Piperlonguminine

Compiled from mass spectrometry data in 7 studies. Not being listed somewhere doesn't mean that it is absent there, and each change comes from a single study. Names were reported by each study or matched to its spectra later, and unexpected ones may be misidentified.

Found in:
* stool (Homo sapiens) [2 studies]
* buffalo jerky (Bison bison with Piper nigrum) [1 study]
* beef jerky (Bos taurus) [1 study]
* sausage (Bos taurus with Sus scrofa) [1 study]
* skeletal muscle (Meleagris gallopavo) [1 study]
* leaf (Piper) [1 study]
* feces (microbial community with Felis chaus) [1 study]
* ramen seasoning (food metagenome) [1 study]
* crostini bread (food metagenome) [1 study]